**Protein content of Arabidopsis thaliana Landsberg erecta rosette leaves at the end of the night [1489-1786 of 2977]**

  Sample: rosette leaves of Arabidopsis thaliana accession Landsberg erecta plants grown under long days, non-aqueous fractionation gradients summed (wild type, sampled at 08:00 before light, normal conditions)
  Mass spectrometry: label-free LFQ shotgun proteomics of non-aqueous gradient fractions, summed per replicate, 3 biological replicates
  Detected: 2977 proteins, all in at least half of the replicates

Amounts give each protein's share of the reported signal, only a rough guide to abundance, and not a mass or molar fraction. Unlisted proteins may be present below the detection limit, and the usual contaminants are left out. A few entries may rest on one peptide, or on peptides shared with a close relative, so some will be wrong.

| rank | gene | name | amount (ppm) |
| --- | --- | --- | --- |
| 1489 | PCS1 | Glutathione gamma-glutamylcysteinyltransferase 1 | 18 |
| 1490 | LSM6B | Sm-like protein LSM36B | 18 |
| 1491 | IDH6 | Isocitrate dehydrogenase [NAD] catalytic subunit 6, mitochondrial | 18 |
| 1492 | ABA2 | Xanthoxin dehydrogenase | 18 |
| 1493 | ERF1-2 | Eukaryotic peptide chain release factor subunit 1-2 | 18 |
| 1494 | ALY1 | THO complex subunit 4A | 18 |
| 1495 | PYD1 | Dihydropyrimidine dehydrogenase (NADP(+)), chloroplastic | 18 |
| 1496 | APR1 | 5'-adenylylsulfate reductase 1, chloroplastic | 18 |
| 1497 | STR9 | Rhodanese-like domain-containing protein 9, chloroplastic | 18 |
| 1498 | SCPL26 | Serine carboxypeptidase-like 26 | 18 |
| 1499 | DUT | Deoxyuridine 5'-triphosphate nucleotidohydrolase | 18 |
| 1500 | At2g22230 | Thioesterase superfamily protein | 18 |
| 1501 | EIF4A3 | Eukaryotic initiation factor 4A-III homolog | 18 |
| 1502 | DRP2A | Dynamin-2A | 18 |
| 1503 | BRO1 | Vacuolar-sorting protein BRO1 | 18 |
| 1504 | RAE1 | Protein RAE1 | 18 |
| 1505 | ALY2 | THO complex subunit 4B | 18 |
| 1506 | At4g36195 | Serine carboxypeptidase S28 family protein | 18 |
| 1507 | VLN4 | Villin-4 | 18 |
| 1508 | SBP1 | Selenium-binding protein 1 | 18 |
| 1509 | HCF244 | Protein HIGH CHLOROPHYLL FLUORESCENCE PHENOTYPE 244, chloroplastic | 18 |
| 1510 | RPL31C | Large ribosomal subunit protein eL31x | 18 |
| 1511 | MBD10 | Methyl-CpG-binding domain-containing protein 10 | 18 |
| 1512 | APS3 | ATP-sulfurylase 3, chloroplastic | 18 |
| 1513 | RGP2 | UDP-arabinopyranose mutase 2 | 18 |
| 1514 | HMGS | Hydroxymethylglutaryl-CoA synthase | 17 |
| 1515 | At4g18440 | L-Aspartase-like family protein | 17 |
| 1516 | ENODL19 | Early nodulin-like protein 19 | 17 |
| 1517 | AIG2LB | AIG2-like protein B | 17 |
| 1518 | At1g05350 | Ubiquitin-like modifier-activating enzyme 5 | 17 |
| 1519 | PROC1 | Pyrroline-5-carboxylate reductase | 17 |
| 1520 | AT3G63160.1 | FUNCTIONS IN: molecular_function unknown | 17 |
| 1521 | At4g27740 | Protein yippee-like At4g27740 | 17 |
| 1522 | B'GAMMA | Serine/threonine protein phosphatase 2A 59 kDa regulatory subunit B' gamma isoform | 17 |
| 1523 | FAHD1 | Oxaloacetate tautomerase FAHD1, mitochondrial | 17 |
| 1524 | RPT4A | 26S proteasome regulatory subunit 10B homolog A | 17 |
| 1525 | FTSZ2-2 | Cell division protein FtsZ homolog 2-2, chloroplastic | 17 |
| 1526 | At2g31390 | Probable fructokinase-1 | 17 |
| 1527 | OST48 | Dolichyl-diphosphooligosaccharide--protein glycosyltransferase 48 kDa subunit | 17 |
| 1528 | CATHB2 | Cathepsin B-like protease 2 | 17 |
| 1529 | NIFS1 | Cysteine desulfurase, mitochondrial | 17 |
| 1530 | EIF4B3 | Eukaryotic translation initiation factor 4B3 | 17 |
| 1531 | LEC | Lectin-like protein LEC | 17 |
| 1532 | NUP50A | Nuclear pore complex protein NUP50A | 17 |
| 1533 | At4g26910 | Dihydrolipoyllysine-residue succinyltransferase component of 2-oxoglutarate dehydrogenase complex 2, mitochondrial | 17 |
| 1534 | SEC31B | Protein transport protein SEC31 homolog B | 17 |
| 1535 | RANGAP1 | RAN GTPase-activating protein 1 | 17 |
| 1536 | RPL18AB | Large ribosomal subunit protein eL20y | 17 |
| 1537 | CTPA1 | Carboxyl-terminal-processing peptidase 1, chloroplastic | 17 |
| 1538 | AHA1 | ATPase 1, plasma membrane-type | 17 |
| 1539 | PKP1 | Plastidial pyruvate kinase 1, chloroplastic | 16 |
| 1540 | WEB1 | Protein WEAK CHLOROPLAST MOVEMENT UNDER BLUE LIGHT 1 | 16 |
| 1541 | VSR4 | Vacuolar-sorting receptor 4 | 16 |
| 1542 | PFD1 | Prefoldin subunit 1 | 16 |
| 1543 | NAA15 | N-terminal acetyltransferase A complex auxiliary subunit NAA15 | 16 |
| 1544 | SKIP | SNW/SKI-interacting protein | 16 |
| 1545 | At3g28270 | UPF0496 protein At3g28270 | 16 |
| 1546 | At1g14650 | Probable splicing factor 3A subunit 1 | 16 |
| 1547 | AT5G43960.2 | Nuclear transport factor 2 (NTF2) family protein with RNA binding (RRM-RBD-RNP motifs) domain | 16 |
| 1548 | At1g21080 | DNAJ heat shock N-terminal domain-containing protein | 16 |
| 1549 | HISN2 | Histidine biosynthesis bifunctional protein hisIE, chloroplastic | 16 |
| 1550 | At3g03980 | NADPH-dependent aldehyde reductase-like protein, chloroplastic | 16 |
| 1551 | At3g19800 | Large ribosomal RNA subunit accumulation protein YCED homolog 2, chloroplastic | 16 |
| 1552 | PDX2 | Probable pyridoxal 5'-phosphate synthase subunit PDX2 | 16 |
| 1553 | At5g04830 | Nuclear transport factor 2 (NTF2) family protein | 16 |
| 1554 | GSTU17 | Glutathione S-transferase U17 | 16 |
| 1555 | At3g44620 | protein tyrosine phosphatases | 16 |
| 1556 | CYOP | Probable cytosolic oligopeptidase A | 16 |
| 1557 | rps11 | Small ribosomal subunit protein uS11c | 16 |
| 1558 | TOC159 | Translocase of chloroplast 159, chloroplastic | 16 |
| 1559 | UGE1 | Bifunctional UDP-glucose 4-epimerase and UDP-xylose 4-epimerase 1 | 16 |
| 1560 | At3g10020 | unknown protein | 16 |
| 1561 | FIP1 | GEM-like protein 1 | 16 |
| 1562 | RAD52-2 | DNA repair RAD52-like protein 2, chloroplastic | 16 |
| 1563 | SG1 | protein SLOW GREEN 1, chloroplastic | 16 |
| 1564 | BOB1 | Protein BOBBER 1 | 16 |
| 1565 | SECA1 | Protein translocase subunit SECA1, chloroplastic | 16 |
| 1566 | At4g34150 | Calcium-dependent lipid-binding (CaLB domain) family protein | 16 |
| 1567 | LHCB4.2 | Chlorophyll a-b binding protein CP29.2, chloroplastic | 16 |
| 1568 | CML10 | Calmodulin-like protein 10 | 16 |
| 1569 | At3g07660 | Kinase-related protein of unknown function (DUF1296) | 16 |
| 1570 | At1g44835 | YbaK/aminoacyl-tRNA synthetase-associated domain | 15 |
| 1571 | RPL22C | Large ribosomal subunit protein eL22y | 15 |
| 1572 | FER3 | Ferritin-3, chloroplastic | 15 |
| 1573 | MIC60 | MICOS complex subunit MIC60, mitochondrial | 15 |
| 1574 | RPN5A | 26S proteasome non-ATPase regulatory subunit 12 homolog A | 15 |
| 1575 | STR16 | Thiosulfate sulfurtransferase 16, chloroplastic | 15 |
| 1576 | rps2 | Small ribosomal subunit protein uS2c | 15 |
| 1577 | At1g78820 | EP1-like glycoprotein 1 | 15 |
| 1578 | TIC22 | Protein TIC 22, chloroplastic | 15 |
| 1579 | At5g05010 | Coatomer subunit delta | 15 |
| 1580 | At2g35830 | unknown protein | 15 |
| 1581 | AHASS2 | Acetolactate synthase small subunit 2, chloroplastic | 15 |
| 1582 | AOP3 | 2-oxoglutarate-dependent dioxygenase AOP3 | 15 |
| 1583 | HSP70-17 | Heat shock 70 kDa protein 17 | 15 |
| 1584 | CURT1A | Protein CURVATURE THYLAKOID 1A, chloroplastic | 15 |
| 1585 | LPA3 | Protein LPA3 | 15 |
| 1586 | G6PD5 | Glucose-6-phosphate 1-dehydrogenase 5, cytoplasmic | 15 |
| 1587 | At3g13060 | evolutionarily conserved C-terminal region 5 | 15 |
| 1588 | SCPL29 | Serine carboxypeptidase-like 29 | 15 |
| 1589 | TUBA1 | Tubulin alpha-1 chain | 15 |
| 1590 | At3g07230 | wound-responsive protein-related | 15 |
| 1591 | At5g59480 | Haloacid dehalogenase-like hydrolase (HAD) superfamily protein | 15 |
| 1592 | SPS1 | Sucrose-phosphate synthase 1 | 15 |
| 1593 | ACP3 | Acyl carrier protein 3, chloroplastic | 15 |
| 1594 | At2g43945 | unknown protein | 15 |
| 1595 | UCH3 | Ubiquitin carboxyl-terminal hydrolase 3 | 15 |
| 1596 | At1g20760 | Calcium-binding EF hand family protein | 15 |
| 1597 | PDS | 15-cis-phytoene desaturase, chloroplastic/chromoplastic | 15 |
| 1598 | VHA-H | V-type proton ATPase subunit H | 15 |
| 1599 | At1g72640 | NAD(P)-binding Rossmann-fold superfamily protein | 15 |
| 1600 | OMT1 | Flavone 3'-O-methyltransferase 1 | 15 |
| 1601 | ORRM6 | Organelle RRM domain-containing protein 6, chloroplastic | 15 |
| 1602 | MURE | UDP-N-acetylmuramoyl-L-alanyl-D-glutamate--2,6-diaminopimelate ligase MurE homolog, chloroplastic | 15 |
| 1603 | SCPL46 | Serine carboxypeptidase-like 46 | 15 |
| 1604 | AT3G23570.1 | alpha/beta-Hydrolases superfamily protein | 15 |
| 1605 | PFD5 | Prefoldin subunit 5 | 15 |
| 1606 | FD2 | Ferredoxin-2, chloroplastic | 15 |
| 1607 | SH3P1 | SH3 domain-containing protein 1 | 15 |
| 1608 | At3g16760 | Tetratricopeptide repeat (TPR)-like superfamily protein | 15 |
| 1609 | At5g06060 | Tropinone reductase homolog At5g06060 | 15 |
| 1610 | HSP70-16 | Heat shock 70 kDa protein 16 | 14 |
| 1611 | ANN2 | Annexin D2 | 14 |
| 1612 | RPL7C | Large ribosomal subunit protein uL30x | 14 |
| 1613 | CHLH | Magnesium-chelatase subunit ChlH, chloroplastic | 14 |
| 1614 | At5g55070 | Dihydrolipoyllysine-residue succinyltransferase component of 2-oxoglutarate dehydrogenase complex 1, mitochondrial | 14 |
| 1615 | At5g49215 | Pectin lyase-like superfamily protein | 14 |
| 1616 | GGP1 | Gamma-glutamyl peptidase 1 | 14 |
| 1617 | FRO1 | NADH dehydrogenase [ubiquinone] iron-sulfur protein 4, mitochondrial | 14 |
| 1618 | At1g23100 | GroES-like family protein | 14 |
| 1619 | At4g28300 | Protein of unknown function (DUF1421) | 14 |
| 1620 | SKP1B | SKP1-like protein 1B | 14 |
| 1621 | PBE1 | Proteasome subunit beta type-5-A | 14 |
| 1622 | CDC5 | Cell division cycle 5-like protein | 14 |
| 1623 | APG3 | Peptide chain release factor APG3, chloroplastic | 14 |
| 1624 | At5g46580 | Pentatricopeptide repeat-containing protein At5g46580, chloroplastic | 14 |
| 1625 | CYSD1 | Bifunctional L-3-cyanoalanine synthase/cysteine synthase D1 | 14 |
| 1626 | OVA7 | Serine--tRNA ligase, chloroplastic/mitochondrial | 14 |
| 1627 | FLA13 | Fasciclin-like arabinogalactan protein 13 | 14 |
| 1628 | P4H2 | Prolyl 4-hydroxylase 2 | 14 |
| 1629 | CAR10 | Protein C2-DOMAIN ABA-RELATED 10 | 14 |
| 1630 | At2g47710 | Adenine nucleotide alpha hydrolases-like superfamily protein | 14 |
| 1631 | RNP1 | Heterogeneous nuclear ribonucleoprotein 1 | 14 |
| 1632 | IMPA4 | Importin subunit alpha-4 | 14 |
| 1633 | PFP-BETA2 | Pyrophosphate--fructose 6-phosphate 1-phosphotransferase subunit beta 2 | 14 |
| 1634 | SDRA | Short-chain dehydrogenase/reductase SDRA | 14 |
| 1635 | COX5B-2 | Cytochrome c oxidase subunit 5b-2, mitochondrial | 14 |
| 1636 | At3g60340 | alpha/beta-Hydrolases superfamily protein | 14 |
| 1637 | psbC | Photosystem II CP43 reaction center protein | 14 |
| 1638 | At4g13350 | NSP (nuclear shuttle protein)-interacting GTPase | 14 |
| 1639 | SCP2 | Sterol carrier protein 2 | 14 |
| 1640 | PTAC12 | Protein PLASTID TRANSCRIPTIONALLY ACTIVE 12, chloroplastic | 14 |
| 1641 | PYR1 | Abscisic acid receptor PYR1 | 14 |
| 1642 | RPP2B | Large ribosomal subunit protein P2y | 14 |
| 1643 | At3g59840 | unknown protein | 14 |
| 1644 | rpl20 | Large ribosomal subunit protein bL20c | 14 |
| 1645 | ETFA | Electron transfer flavoprotein subunit alpha, mitochondrial | 14 |
| 1646 | At3g61260 | Uncharacterized protein At3g61260 | 14 |
| 1647 | At1g72880 | Survival protein SurE-like phosphatase/nucleotidase | 14 |
| 1648 | RPS24B | Small ribosomal subunit protein eS24y | 14 |
| 1649 | At2g23820 | Metal-dependent phosphohydrolase | 14 |
| 1650 | ACLA-1 | ATP-citrate synthase alpha chain protein 1 | 14 |
| 1651 | RABC1 | Ras-related protein RABC1 | 14 |
| 1652 | At1g65010 | Putative WEB family protein At1g65010, chloroplastic | 14 |
| 1653 | At5g42100 | Glucan endo-1,3-beta-glucosidase 10 | 14 |
| 1654 | PHB2 | Prohibitin-2, mitochondrial | 13 |
| 1655 | At3g52155 | Uncharacterized protein At3g52155, chloroplastic | 13 |
| 1656 | CYTB5-E | Cytochrome b5 isoform E | 13 |
| 1657 | SQD1 | UDP-sulfoquinovose synthase, chloroplastic | 13 |
| 1658 | NQR | NADPH:quinone oxidoreductase | 13 |
| 1659 | AAE7 | Acetate/butyrate--CoA ligase AAE7, peroxisomal | 13 |
| 1660 | FAP1 | Fatty-acid-binding protein 1 | 13 |
| 1661 | At3g62810 | complex 1 family protein / LVR family protein | 13 |
| 1662 | FHIT | Bifunctional bis(5'-adenosyl)-triphosphatase/adenylylsulfatase FHIT | 13 |
| 1663 | PLP2 | Patatin-like protein 2 | 13 |
| 1664 | AGD7 | ADP-ribosylation factor GTPase-activating protein AGD7 | 13 |
| 1665 | LTP6 | Non-specific lipid-transfer protein 6 | 13 |
| 1666 | MAP1A | Methionine aminopeptidase 1A | 13 |
| 1667 | At5g22620 | Probable 2-carboxy-D-arabinitol-1-phosphatase | 13 |
| 1668 | PTAC10 | Protein PLASTID TRANSCRIPTIONALLY ACTIVE 10 | 13 |
| 1669 | ACLA-3 | ATP-citrate synthase alpha chain protein 3 | 13 |
| 1670 | KAT1 | 3-ketoacyl-CoA thiolase 1, peroxisomal | 13 |
| 1671 | AT5G63620.1 | GroES-like zinc-binding alcohol dehydrogenase family protein | 13 |
| 1672 | PURA1 | Transcription factor Pur-alpha 1 | 13 |
| 1673 | LA1 | La protein 1 | 13 |
| 1674 | PATL4 | Patellin-4 | 13 |
| 1675 | CGS1 | Cystathionine gamma-synthase 1, chloroplastic | 13 |
| 1676 | At5g64250 | Aldolase-type TIM barrel family protein | 13 |
| 1677 | At1g47710 | Serpin-ZX | 13 |
| 1678 | FAMT | Farnesoic acid carboxyl-O-methyltransferase | 13 |
| 1679 | DIR20 | Dirigent protein 20 | 13 |
| 1680 | PIP2-1 | Aquaporin PIP2-1 | 13 |
| 1681 | CYP19-2 | Peptidyl-prolyl cis-trans isomerase CYP19-2 | 13 |
| 1682 | PBD2 | Proteasome subunit beta type-2-B | 13 |
| 1683 | PYRE-F | Uridine 5'-monophosphate synthase | 13 |
| 1684 | U2A' | U2 small nuclear ribonucleoprotein A' | 13 |
| 1685 | RABA2A | Ras-related protein RABA2a | 13 |
| 1686 | At3g47560 | alpha/beta-Hydrolases superfamily protein | 12 |
| 1687 | ASE2 | Amidophosphoribosyltransferase 2, chloroplastic | 12 |
| 1688 | EMB1027 | Arginine--tRNA ligase, chloroplastic/mitochondrial | 12 |
| 1689 | PBG1 | Proteasome subunit beta type-4 | 12 |
| 1690 | LSM2 | Sm-like protein LSM2 | 12 |
| 1691 | NIT3 | Nitrilase 3 | 12 |
| 1692 | HISN1A | ATP phosphoribosyltransferase 1, chloroplastic | 12 |
| 1693 | AT1G74910.2 | ADP-glucose pyrophosphorylase family protein | 12 |
| 1694 | At4g15790 | unknown protein | 12 |
| 1695 | AT3G50590.1 | Transducin/WD40 repeat-like superfamily protein | 12 |
| 1696 | TIF4A-2 | Eukaryotic initiation factor 4A-2 | 12 |
| 1697 | GPP2 | (DL)-glycerol-3-phosphatase 2 | 12 |
| 1698 | At4g13780 | Methionine--tRNA ligase, cytoplasmic | 12 |
| 1699 | FSD1 | Superoxide dismutase [Fe] 1, chloroplastic | 12 |
| 1700 | ALDH10A9 | Aminoaldehyde dehydrogenase ALDH10A9, peroxisomal | 12 |
| 1701 | At1g56000 | FAD/NAD(P)-binding oxidoreductase family protein | 12 |
| 1702 | DRP3A | Dynamin-related protein 3A | 12 |
| 1703 | At2g18510 | RNA-binding (RRM/RBD/RNP motifs) family protein | 12 |
| 1704 | At5g55450 | Bifunctional inhibitor/lipid-transfer protein/seed storage 2S albumin superfamily protein | 12 |
| 1705 | At4g33640 | Costars family protein At4g33640 | 12 |
| 1706 | GLN1-3 | Glutamine synthetase cytosolic isozyme 1-3 | 12 |
| 1707 | MMT1 | Methionine S-methyltransferase | 12 |
| 1708 | TIF3D1 | Eukaryotic translation initiation factor 3 subunit D | 12 |
| 1709 | PER17 | Peroxidase 17 | 12 |
| 1710 | At5g13030 | unknown protein | 12 |
| 1711 | CYP19-4 | Peptidyl-prolyl cis-trans isomerase CYP19-4 | 12 |
| 1712 | At1g07440 | Tropinone reductase homolog At1g07440 | 12 |
| 1713 | At5g11900 | Translation initiation factor SUI1 family protein | 12 |
| 1714 | AHASS1 | Acetolactate synthase small subunit 1, chloroplastic | 12 |
| 1715 | COX5B-1 | Cytochrome c oxidase subunit 5b-1, mitochondrial | 12 |
| 1716 | KTI5 | Kunitz trypsin inhibitor 5 | 12 |
| 1717 | FTSH1 | ATP-dependent zinc metalloprotease FTSH 1, chloroplastic | 12 |
| 1718 | CRR42 | Protein CHLORORESPIRATORY REDUCTION 42, chloroplastic | 12 |
| 1719 | FLK | Flowering locus K homology domain | 12 |
| 1720 | GRXC5 | Glutaredoxin-C5, chloroplastic | 12 |
| 1721 | CCD4 | Probable carotenoid cleavage dioxygenase 4, chloroplastic | 12 |
| 1722 | AGT2 | Alanine--glyoxylate aminotransferase 2 homolog 1, mitochondrial | 12 |
| 1723 | MRF3 | MA3 DOMAIN-CONTAINING TRANSLATION REGULATORY FACTOR 3 | 12 |
| 1724 | At5g18230 | transcription regulator NOT2/NOT3/NOT5 family protein | 12 |
| 1725 | At2g20690 | lumazine-binding family protein | 12 |
| 1726 | RBG3 | Glycine-rich RNA-binding protein 3, mitochondrial | 12 |
| 1727 | GDH3 | Glycine cleavage system H protein 3, mitochondrial | 11 |
| 1728 | BCA5 | Beta carbonic anhydrase 5, chloroplastic | 11 |
| 1729 | At5g19440 | NAD(P)-binding Rossmann-fold superfamily protein | 11 |
| 1730 | At4g20830 | Berberine bridge enzyme-like 19 | 11 |
| 1731 | NUDT14 | Nudix hydrolase 14, chloroplastic | 11 |
| 1732 | GAT1 | Thioredoxin M3, chloroplastic | 11 |
| 1733 | At4g30010 | unknown protein | 11 |
| 1734 | RNJ | Ribonuclease J | 11 |
| 1735 | CDI | Protein CDI | 11 |
| 1736 | CNX1 | Molybdopterin biosynthesis protein CNX1 | 11 |
| 1737 | DPE1 | 4-alpha-glucanotransferase DPE1, chloroplastic/amyloplastic | 11 |
| 1738 | At1g30070 | SGS domain-containing protein | 11 |
| 1739 | At1g43190 | Polypyrimidine tract-binding protein homolog 3 | 11 |
| 1740 | PYRB | Aspartate carbamoyltransferase, chloroplastic | 11 |
| 1741 | At1g16810 | unknown protein | 11 |
| 1742 | AT2G30000.1 | PHF5-like protein | 11 |
| 1743 | At2g33845 | Nucleic acid-binding, OB-fold-like protein | 11 |
| 1744 | RBSK | Ribokinase | 11 |
| 1745 | AKHSDH2 | Bifunctional aspartokinase/homoserine dehydrogenase 2, chloroplastic | 11 |
| 1746 | TH1 | Thiamine biosynthetic bifunctional enzyme TH1, chloroplastic | 11 |
| 1747 | PAT1 | Anthranilate phosphoribosyltransferase, chloroplastic | 11 |
| 1748 | At3g15090 | GroES-like zinc-binding alcohol dehydrogenase family protein | 11 |
| 1749 | IDH2 | Isocitrate dehydrogenase [NAD] regulatory subunit 2, mitochondrial | 11 |
| 1750 | GASA1 | Gibberellin-regulated protein 1 | 11 |
| 1751 | PP2AA1 | Serine/threonine-protein phosphatase 2A 65 kDa regulatory subunit A alpha isoform | 11 |
| 1752 | BGAL6 | Beta-galactosidase 6 | 11 |
| 1753 | At1g52510 | alpha/beta-Hydrolases superfamily protein | 11 |
| 1754 | TPK1 | Thiamine pyrophosphokinase 1 | 11 |
| 1755 | TRPA1 | Tryptophan synthase alpha chain | 11 |
| 1756 | PAT | Bifunctional aspartate aminotransferase and glutamate/aspartate-prephenate aminotransferase | 11 |
| 1757 | CYT1 | Mannose-1-phosphate guanylyltransferase 1 | 11 |
| 1758 | AHP2 | Histidine-containing phosphotransfer protein 2 | 11 |
| 1759 | BRN1 | RNA-binding protein BRN1 | 11 |
| 1760 | BGAL9 | Beta-galactosidase 9 | 11 |
| 1761 | SCPL51 | Serine carboxypeptidase-like 51 | 11 |
| 1762 | At5g58110 | chaperone binding | 11 |
| 1763 | rps15 | Small ribosomal subunit protein uS15c | 11 |
| 1764 | AT1G09850.1 | xylem bark cysteine peptidase 3 | 11 |
| 1765 | UCRY | Cytochrome b-c1 complex subunit 10, mitochondrial | 11 |
| 1766 | AOC4 | Allene oxide cyclase 4, chloroplastic | 11 |
| 1767 | APXT | L-ascorbate peroxidase T, chloroplastic | 11 |
| 1768 | PK | Pyridoxal kinase | 11 |
| 1769 | RABG3E | Ras-related protein RABG3e | 11 |
| 1770 | EIF(ISO)4E | Eukaryotic translation initiation factor isoform 4E | 11 |
| 1771 | At1g35780 | unknown protein | 11 |
| 1772 | AT4G00860.1 | Protein of unknown function (DUF1138) | 11 |
| 1773 | At4g18930 | Cyclic phosphodiesterase | 11 |
| 1774 | NIFU2 | NifU-like protein 2, chloroplastic | 11 |
| 1775 | UGT71B1 | UDP-glycosyltransferase 71B1 | 11 |
| 1776 | rps18 | Small ribosomal subunit protein bS18c | 11 |
| 1777 | PGDH2 | D-3-phosphoglycerate dehydrogenase 2, chloroplastic | 11 |
| 1778 | RNS2 | Ribonuclease 2 | 11 |
| 1779 | AT3G15690.2 | Single hybrid motif superfamily protein | 11 |
| 1780 | APM1 | Aminopeptidase M1 | 11 |
| 1781 | AT5G60160.1 | Zn-dependent exopeptidases superfamily protein | 11 |
| 1782 | PPA1 | Soluble inorganic pyrophosphatase 1 | 10 |
| 1783 | RABG3F | Ras-related protein RABG3f | 10 |
| 1784 | LHCA2 | Photosystem I chlorophyll a/b-binding protein 2, chloroplastic | 10 |
| 1785 | At1g56110 | homolog of nucleolar protein NOP56 | 10 |
| 1786 | RPA2A | Replication protein A 32 kDa subunit A | 10 |